# Candida albicans USO6 (Uso6p)

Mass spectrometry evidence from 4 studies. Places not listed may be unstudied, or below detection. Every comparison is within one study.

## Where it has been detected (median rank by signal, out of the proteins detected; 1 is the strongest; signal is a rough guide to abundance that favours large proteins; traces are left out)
- cultured cells  no. 1400 of 3600 (3 studies, 680 to 2000)
- bone marrow-derived macrophages (Mus musculus with Candida albicans)  no. 4500 of 9300 (1 study)

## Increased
- Candida albicans SC5314 cells | Lee medium vs YNB minimal medium | 1.9× (n=4)